# Phaeodactylum tricornutum rpl16 (Large ribosomal subunit protein uL16c)

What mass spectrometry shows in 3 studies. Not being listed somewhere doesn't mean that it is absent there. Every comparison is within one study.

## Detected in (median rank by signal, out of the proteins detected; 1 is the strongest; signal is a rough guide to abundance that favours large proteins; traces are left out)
- cultured cells | no. 600 of 2400 (3 studies, 360 to 2800)
- cultured cells (Phaeodactylum tricornutum with Marinobacter sp.) | no. 2700 of 4300 (1 study)
- cultured cells (Phaeodactylum tricornutum with Rhodophyticola sp.) | no. 2800 of 4600 (1 study)